Macaca fascicularis CCDC6 (Coiled-coil domain containing 6) [A0A2K5VSC8]

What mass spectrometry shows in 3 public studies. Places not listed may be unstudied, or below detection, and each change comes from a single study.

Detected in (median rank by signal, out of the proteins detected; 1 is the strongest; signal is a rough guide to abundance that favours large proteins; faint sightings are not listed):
spinal cord — no. 1500 of 5200 (1 study)
cerebral cortex — no. 1600 of 5300 (1 study)
liver — no. 2700 of 4300 (1 study)

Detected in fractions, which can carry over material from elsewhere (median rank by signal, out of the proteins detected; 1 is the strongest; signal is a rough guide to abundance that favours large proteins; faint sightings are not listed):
cerebral cortex, synaptosomes — no. 1000 of 7900 (1 study)